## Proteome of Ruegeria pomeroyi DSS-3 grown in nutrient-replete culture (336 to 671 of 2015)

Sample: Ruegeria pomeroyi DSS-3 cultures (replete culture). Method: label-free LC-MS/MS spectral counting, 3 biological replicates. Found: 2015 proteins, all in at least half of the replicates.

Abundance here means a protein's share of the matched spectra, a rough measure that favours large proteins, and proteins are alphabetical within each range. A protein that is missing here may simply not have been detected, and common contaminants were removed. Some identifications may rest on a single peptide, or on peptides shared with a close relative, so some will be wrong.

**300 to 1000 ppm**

| Id | Name |
| --- | --- |
| AAV93341.1 | co-chaperone GrpE |
| AAV93355.1 | chaperonin, 33 kDa |
| AAV93386.1 | OmpA domain protein |
| AAV93389.1 | PPIC-type PPIASE domain protein |
| AAV93452.1 | murein endopeptidase |
| AAV93565.1 | SN-glycerol-3-phosphate ABC transporter, periplasmic SN-glycerol-3-phosphate-binding protein |
| AAV93629.1 | hypothetical protein SPO0311 |
| AAV93643.1 | acetoacetyl-CoA reductase |
| AAV93673.1 | mesaconyl-CoA hydratase |
| AAV93743.1 | MORN repeat protein |
| AAV93824.1 | adenylate kinase |
| AAV93844.1 | oxidoreductase, short chain dehydrogenase/reductase family |
| AAV93861.1 | UvrABC system protein B |
| AAV93889.1 | ABC transporter, transmembrane ATP-binding protein, putative |
| AAV93951.1 | oxidoreductase, aldo/keto reductase family |
| AAV93953.1 | multidrug resistance efflux pump, putative |
| AAV93993.1 | fumarylacetoacetase |
| AAV94017.1 | sensor histidine kinase ChvG |
| AAV94022.1 | hypothetical protein SPO0716 |
| AAV94078.1 | acetyl-CoA acyltransferase/thiolase family protein |
| AAV94152.1 | type I polyketide synthase-like protein |
| AAV94163.1 | methylamine utilization protein MauG, putative |
| AAV94165.1 | xylose repressor, putative |
| AAV94244.1 | peptidase, M48 family |
| AAV94252.1 | 3-deoxy-8-phosphooctulonate synthase |
| AAV94385.1 | hypothetical protein SPO1085 |
| AAV94431.1 | glycine betaine/proline ABC transporter, periplasmic substrate-binding protein |
| AAV94468.2 | FMN-dependent alpha-hydroxy acid dehydrogenase family protein |
| AAV94479.1 | UDP-N-acetylmuramoyl-tripeptide--D-alanyl-D-alanine ligase |
| AAV94503.1 | DNA repair protein RecN |
| AAV94505.1 | MlrC domain protein |
| AAV94550.1 | hydrolase, alpha/beta fold family |
| AAV94556.1 | aspartate aminotransferase |
| AAV94564.1 | hypothetical protein SPO1272 |
| AAV94586.1 | polyhydroxyalkanoate synthesis repressor PhaR |
| AAV94589.1 | glutamine synthetase family protein |
| AAV94595.1 | His/Glu/Gln/Arg/opine family ABC transporter, periplasmic His/Glu/Gln/Arg/opine family-binding protein |
| AAV94609.1 | lipoprotein, putative |
| AAV94633.1 | phosphoribosylamine--glycine ligase |
| AAV94658.1 | aminotransferase family protein |
| AAV94685.1 | efflux transporter, RND family, MFP subunit |
| AAV94696.1 | RNA polymerase sigma-32 factor |
| AAV94893.1 | spermidine/putrescine ABC transporter, periplasmic substrate-binding protein |
| AAV94920.2 | hypothetical protein SPO1633 |
| AAV94941.1 | oligopeptide/dipeptide ABC transporter, ATP-binding protein |
| AAV94944.1 | oligopeptide/dipeptide ABC transporter, periplasmic substrate-binding protein |
| AAV94953.1 | membrane-associated zinc metalloprotease, putative |
| AAV94958.1 | acyl-(acyl-carrier-protein)--UDP-N-acetylglucosamine O-acyltransferase |
| AAV95003.1 | TRAP dicarboxylate transporter, DctP subunit, putative |
| AAV95036.1 | polysaccharide biosynthesis/export protein |
| AAV95067.1 | ABC transporter, periplasmic substrate-binding protein |
| AAV95093.1 | TRAP dicarboxylate transporter, DctP subunit, putative |
| AAV95118.1 | sugar ABC transporter, periplasmic sugar-binding protein |
| AAV95142.1 | pterin binding MetH protein |
| AAV95151.1 | transcriptional regulator, LysR family |
| AAV95163.1 | S-methyltransferase MetH protein |
| AAV95193.1 | aminotransferase, class V |
| AAV95209.1 | invasion associated family protein |
| AAV95231.2 | glutaryl-CoA dehydrogenase |
| AAV95287.1 | cysteine desulfurase SufS |
| AAV95290.1 | FeS assembly protein SufD |
| AAV95313.1 | B12 reduction/reactivation protein |
| AAV95327.1 | thiamine-phosphate pyrophosphorylase, putative |
| AAV95345.1 | transcription-repair coupling factor |
| AAV95348.1 | twin-arginine translocation pathway signal sequence domain protein, putative |
| AAV95349.1 | penicillin amidase family protein |
| AAV95357.1 | nitrogen regulation protein ntrY |
| AAV95402.1 | outer membrane protein, putative |
| AAV95416.1 | hypothetical protein SPO2148 |
| AAV95479.1 | 3-hydroxyisobutyrate dehydrogenase |
| AAV95488.1 | pyruvate dehydrogenase complex, E3 component, lipoamide dehydrogenase, putative |
| AAV95497.1 | hypothetical protein SPO2231 |
| AAV95553.1 | hypothetical protein SPO2289 |
| AAV95583.1 | protein-export membrane protein SecD |
| AAV95584.1 | preprotein translocase, YajC subunit |
| AAV95593.1 | efflux transporter, RND family, MFP subunit |
| AAV95597.1 | ABC transporter, ATP-binding/permease protein |
| AAV95611.1 | cytochrome c-type biogenesis protein CycH |
| AAV95664.1 | dihydroxy-acid dehydratase, putative |
| AAV95689.1 | fumarylacetoacetate hydrolase family protein |
| AAV95710.1 | PPIC-type PPIASE domain protein |
| AAV95713.1 | hypothetical protein SPO2459 |
| AAV95739.1 | 3-hydroxyacyl-CoA dehydrogenase, type II |
| AAV95837.1 | aminotransferase, classes I and II |
| AAV95839.1 | 27 kDa outer membrane protein, putative |
| AAV95853.1 | gamma-glutamylisopropylamide synthetase, putative |
| AAV95885.1 | XdhC/CoxI family protein |
| AAV95915.1 | alanine racemase |
| AAV95925.1 | hypothetical protein SPO2680 |
| AAV95937.1 | oxidoreductase, short chain dehydrogenase/reductase family |
| AAV95940.1 | peptide chain release factor 3 |
| AAV96001.1 | metallo-beta-lactamase family protein |
| AAV96030.1 | methylcrotonyl-CoA carboxylase, alpha subunit |
| AAV96064.1 | D-beta-hydroxybutyrate dehydrogenase |
| AAV96089.1 | hypothetical protein SPO2848 |
| AAV96103.1 |  |
| AAV96106.1 | precorrin-8X methylmutase |
| AAV96128.1 | hypothetical protein SPO2887 |
| AAV96148.1 | dihydroorotate dehydrogenase |
| AAV96159.1 | acetyl-CoA acyltransferase/thiolase |
| AAV96179.1 | amidase family protein |
| AAV96226.1 | hypothetical protein SPO2988 |
| AAV96312.1 | TldD/PmbA family protein |
| AAV96322.1 | pilus assembly protein CpaC |
| AAV96380.1 | GumN family protein |
| AAV96391.1 | L-threonine aldolase, low-specificity, putative |
| AAV96438.2 | guanosine-3',5'-bis(Diphosphate) 3'-pyrophosphohydrolase, putative |
| AAV96501.1 | glutamate synthase family protein |
| AAV96545.1 | hypothetical protein SPO3318 |
| AAV96547.1 | hypothetical protein SPO3320 |
| AAV96557.1 | ribonuclease R |
| AAV96569.1 | decarboxylase family protein |
| AAV96576.1 | L-asparaginase, thermolabile family |
| AAV96592.1 | Manganese ABC transporter, ATP-binding protein |
| AAV96598.1 | peptidase, M16 family |
| AAV96641.1 | outer membrane lipoprotein carrier protein LolA, putative |
| AAV96643.1 | aminotransferase, classes I and II |
| AAV96644.1 | amidase family protein |
| AAV96649.1 | thioredoxin |
| AAV96661.1 | glutathione S-transferase family protein |
| AAV96668.1 |  |
| AAV96672.1 | thiol:disulfide interchange protein, DsbA family |
| AAV96697.1 | aminotransferase, class III |
| AAV96698.1 | polyamine ABC transporter, ATP-binding protein |
| AAV96758.1 | translation elongation factor G, putative |
| AAV96767.1 | 2',3'-cyclic-nucleotide 2'-phosphodiesterase, putative |
| AAV96780.1 | transglycosylase, Slt family |
| AAV96811.1 | 2,4-dienoyl-CoA reductase |
| AAV96832.1 | malyl-CoA lyase |
| AAV96905.1 | transcriptional regulator, LacI family |
| AAV96936.1 | carbonic anhydrase, putative |
| AAV96947.1 | toluene tolerance family protein |
| AAV96951.1 | endoribonuclease L-PSP family protein |
| AAV96965.1 | DNA-binding protein HU |
| AAV96978.1 | alkylhydroperoxidase AhpD family core domain protein |
| AAV97032.1 | folC bifunctional protein |
| AAV97035.1 | ornithine cyclodeaminase/mu-crystallin family protein |
| AAV97042.1 | soluble pyridine nucleotide transhydrogenase |
| AAV97066.1 | hypothetical protein SPO3852 |
| AAV97174.1 | CBS domain protein (plasmid) |
| AAV97261.1 | hypothetical protein SPOA0124 (plasmid) |
| AAV97337.1 | hypothetical protein SPOA0203 (plasmid) |
| AAV97440.1 | S1 RNA binding domain protein (plasmid) |
| AAV97448.1 | amidohydrolase domain protein (plasmid) |
| AAV97564.1 | esterase (plasmid) |
| AHB86019.1 | hypothetical protein SPO1352a |
| argB | Acetylglutamate kinase |
| argC | N-acetyl-gamma-glutamyl-phosphate reductase |
| argF | Ornithine carbamoyltransferase |
| atpC | ATP synthase epsilon chain |
| atpF | ATP synthase subunit b |
| atpH | ATP synthase subunit delta |
| carA | Carbamoyl phosphate synthase small chain |
| CAY09721.1 | unnamed protein product |
| CBF75561.1 | unnamed protein product |
| CBF76760.1 | unnamed protein product |
| CBF80623.1 | unnamed protein product |
| CBF97294.1 | unnamed protein product |
| CBG17506.1 | unnamed protein product |
| CBG19794.1 | unnamed protein product |
| CBN67634.1 | unnamed protein product |
| CBV04788.1 | unnamed protein product |
| CBV24051.1 | unnamed protein product |
| CBV30776.1 | unnamed protein product |
| CBV35103.1 | unnamed protein product |
| clpP | ATP-dependent Clp protease proteolytic subunit |
| cuyA | L-cysteate sulfo-lyase |
| dapA | 4-hydroxy-tetrahydrodipicolinate synthase |
| dapD | 2,3,4,5-tetrahydropyridine-2,6-dicarboxylate N-succinyltransferase |
| dapE | Succinyl-diaminopimelate desuccinylase |
| dctP | Solute-binding protein SPO1773 |
| der | GTPase Der |
| dmdC | 3-methylmercaptopropionyl-CoA dehydrogenase |
| fabH | Beta-ketoacyl-[acyl-carrier-protein] synthase III |
| folD1 | Bifunctional protein FolD 1/3 |
| gloB | Hydroxyacylglutathione hydrolase |
| greA | Transcription elongation factor GreA |
| groES | Co-chaperonin GroES |
| guaA | GMP synthase [glutamine-hydrolyzing] |
| hisC | Histidinol-phosphate aminotransferase |
| hisD | Histidinol dehydrogenase |
| hisS | Histidine--tRNA ligase |
| hslU | ATP-dependent protease ATPase subunit HslU |
| ispG | 4-hydroxy-3-methylbut-2-en-1-yl diphosphate synthase (flavodoxin) |
| ispH | 4-hydroxy-3-methylbut-2-enyl diphosphate reductase |
| metAA | Homoserine O-acetyltransferase |
| miaB | tRNA-2-methylthio-N(6)-dimethylallyladenosine synthase |
| mtoX | Methanethiol oxidase |
| murC | UDP-N-acetylmuramate--L-alanine ligase |
| mutS | DNA mismatch repair protein MutS |
| nuoC | NADH-quinone oxidoreductase subunit C |
| nuoI | NADH-quinone oxidoreductase subunit I |
| plsX | Phosphate acyltransferase |
| ppk2 | NDP-polyphosphate phosphotransferase 2 |
| purC | Phosphoribosylaminoimidazole-succinocarboxamide synthase |
| purM | Phosphoribosylformylglycinamidine cyclo-ligase |
| purQ | Phosphoribosylformylglycinamidine synthase subunit PurQ |
| pyrC | Dihydroorotase |
| pyrG | CTP synthase |
| pyrH | Uridylate kinase |
| rph | Ribonuclease PH |
| rplD | Large ribosomal subunit protein uL4 |
| rplK | Large ribosomal subunit protein uL11 |
| rplL | Large ribosomal subunit protein bL12 |
| rplO | Large ribosomal subunit protein uL15 |
| rplS | Large ribosomal subunit protein bL19 |
| rplT | Large ribosomal subunit protein bL20 |
| rplU | Large ribosomal subunit protein bL21 |
| rplY | Large ribosomal subunit protein bL25 |
| rpsJ | Small ribosomal subunit protein uS10 |
| rpsK | Small ribosomal subunit protein uS11 |
| rpsM | Small ribosomal subunit protein uS13 |
| rpsN | Small ribosomal subunit protein uS14 |
| secB | Protein-export protein SecB |
| SPO0224 | NDP-polyphosphate phosphotransferase 1 |
| SPO1727 | NDP-polyphosphate phosphotransferase 3 |
| tal | Probable transaldolase |
| trpA | Tryptophan synthase alpha chain |
| WP_011045776.1 | ParB/RepB/Spo0J family partition protein |
| WP_011045811.1 | 3'(2'),5'-bisphosphate nucleotidase CysQ |
| WP_011045852.1 | LPS export ABC transporter ATP-binding protein |
| WP_011045855.1 | KpsF/GutQ family sugar-phosphate isomerase |
| WP_011045856.1 | ribonuclease D |
| WP_011045870.1 | aldehyde dehydrogenase family protein |
| WP_011045910.1 | MoxR family ATPase |
| WP_011045915.1 | 2-polyprenylphenol 6-hydroxylase |
| WP_011045998.1 | NAD(P)H-quinone oxidoreductase |
| WP_011046015.1 | branched-chain amino acid aminotransferase |
| WP_011046033.1 | ubiquinol-cytochrome c reductase iron-sulfur subunit |
| WP_011046080.1 | polyprenyl synthetase family protein |
| WP_011046096.1 | TIGR02302 family protein |
| WP_011046139.1 | ABC transporter ATP-binding protein |
| WP_011046153.1 | tryptophan--tRNA ligase |
| WP_011046169.1 | bifunctional phosphopantothenoylcysteine decarboxylase/phosphopantothenate--cysteine ligase CoaBC |
| WP_011046181.1 | rod shape-determining protein |
| WP_011046187.1 | NAD+ synthase |
| WP_011046273.1 | trypsin-like peptidase domain-containing protein |
| WP_011046419.1 | ATP phosphoribosyltransferase regulatory subunit |
| WP_011046437.1 | homogentisate 1,2-dioxygenase |
| WP_011046440.1 | AAA family ATPase |
| WP_011046444.1 | acyl-CoA/acyl-ACP dehydrogenase |
| WP_011046484.1 | phenylacetic acid degradation bifunctional protein PaaZ |
| WP_011046566.1 | redox-regulated ATPase YchF |
| WP_011046604.1 | xylulokinase |
| WP_011046652.1 | thioredoxin-disulfide reductase |
| WP_011046702.1 | glutathione-dependent disulfide-bond oxidoreductase |
| WP_011046711.1 | aspartate aminotransferase family protein |
| WP_011046749.1 | NAD(P)/FAD-dependent oxidoreductase |
| WP_011046925.1 | UDP-N-acetylmuramoyl-L-alanyl-D-glutamate--2,6-diaminopimelate ligase |
| WP_011046949.1 | outer membrane protein assembly factor BamD |
| WP_011047016.1 | cold-shock protein |
| WP_011047086.1 | 2Fe-2S iron-sulfur cluster-binding protein |
| WP_011047089.1 | O-succinylhomoserine sulfhydrylase |
| WP_011047164.1 | hypothetical protein |
| WP_011047234.1 | HlyD family efflux transporter periplasmic adaptor subunit |
| WP_011047480.1 | sarcosine oxidase subunit alpha family protein |
| WP_011047516.1 | dihydropyrimidinase |
| WP_011047585.1 | zinc-binding dehydrogenase |
| WP_011047600.1 | cell division protein ZapA |
| WP_011047655.1 | hypothetical protein |
| WP_011047656.1 | class I SAM-dependent DNA methyltransferase |
| WP_011047660.1 | L,D-transpeptidase family protein |
| WP_011047665.1 | DUF853 family protein |
| WP_011047828.1 | lipoyl synthase |
| WP_011047854.1 | citramalate synthase |
| WP_011047869.1 | anthranilate synthase component I |
| WP_011047874.1 | indole-3-glycerol phosphate synthase TrpC |
| WP_011047923.1 | CBS domain-containing protein |
| WP_011047995.1 | ACP S-malonyltransferase |
| WP_011048049.1 | efflux RND transporter permease subunit |
| WP_011048053.1 | LysM peptidoglycan-binding domain-containing protein |
| WP_011048057.1 | superoxide dismutase |
| WP_011048177.1 | M20 family metallopeptidase |
| WP_011048205.1 | 2'-deoxycytidine 5'-triphosphate deaminase |
| WP_011048219.1 | MoxR family ATPase |
| WP_011048284.1 | acetolactate synthase small subunit |
| WP_011048288.1 | amidase |
| WP_011048290.1 | peptide chain release factor 2 |
| WP_011048309.1 | TRAP transporter substrate-binding protein |
| WP_011048312.1 | iron-containing alcohol dehydrogenase |
| WP_011048434.1 | type I restriction endonuclease |
| WP_011048437.1 | SPOR domain-containing protein |
| WP_011048487.1 | hydroxymethylglutaryl-CoA lyase |
| WP_011048571.1 | precorrin-4 C(11)-methyltransferase |
| WP_011048604.1 | 5'-nucleotidase/apyrase family protein |
| WP_011048632.1 | NADP-dependent malic enzyme |
| WP_011048729.1 | aspartate kinase |
| WP_011048754.1 | S-methyl-5'-thioadenosine phosphorylase |
| WP_011048769.1 | cytochrome c oxidase subunit II |
| WP_011048775.1 | CoA transferase subunit A |
| WP_011048776.1 | 3-oxoacid CoA-transferase subunit B |
| WP_011048787.1 | tetratricopeptide repeat protein |
| WP_011048837.1 | manganese-dependent inorganic pyrophosphatase |
| WP_011048861.1 | peptidoglycan -binding protein |
| WP_011048896.1 | NYN domain-containing protein |
| WP_011048916.1 | lytic murein transglycosylase |
| WP_011048924.1 | F0F1 ATP synthase subunit B' |
| WP_011048934.1 | L-aspartate oxidase |
| WP_011048948.1 | glycoside hydrolase family 25 protein |
| WP_011048987.1 | Zn-dependent hydrolase |
| WP_011049053.1 | insulinase family protein |
| WP_011049058.1 | heparinase II/III family protein |
| WP_011049114.1 | DUF3576 domain-containing protein |
| WP_011049124.1 | DUF2125 domain-containing protein |
| WP_011049171.1 | lytic murein transglycosylase |
| WP_011049262.1 | adenosine kinase |
| WP_011049329.1 | hydroxymethylbilane synthase |
| WP_011049345.1 | TRAP transporter substrate-binding protein |
| WP_011049369.1 | fumarylacetoacetate hydrolase family protein |
| WP_011049415.1 | FAD-dependent oxidoreductase |
| WP_011049501.1 | peptidase T |
| WP_011049530.1 | DUF2853 family protein |
| WP_011241874.1 | FAD-binding oxidoreductase |
| WP_011241986.1 | AAA family ATPase |
| WP_011242082.1 | ParB N-terminal domain-containing protein |
| WP_011242120.1 | hypothetical protein |
| WP_011242209.1 | adenylosuccinate lyase family protein |
| WP_011242213.1 | alpha/beta hydrolase |
| WP_011242216.1 | enoyl-ACP reductase |
| WP_030003172.1 | hypothetical protein |
| WP_030003208.1 | adenylate kinase |
| WP_030003209.1 | class II fumarate hydratase |
| WP_030003226.1 | sarcosine oxidase subunit beta family protein |
| WP_030003231.1 | aldehyde dehydrogenase family protein |
| WP_030003232.1 | HU family DNA-binding protein |
| WP_030003243.1 | hypothetical protein |
| WP_030003270.1 | leucyl aminopeptidase family protein |
| WP_044027926.1 | galactose mutarotase |
| WP_044027942.1 | capsule biosynthesis protein |
| WP_044028137.1 | tRNA 2-thiouridine(34) synthase MnmA |
| WP_044028270.1 | extracellular solute-binding protein |
| WP_044028358.1 | tetratricopeptide repeat protein |
| WP_044028530.1 | hypothetical protein |
| WP_051420384.1 | peptidoglycan-binding protein |
| WP_084791005.1 | cobyrinate a,c-diamide synthase |
| yidC | Membrane protein insertase YidC |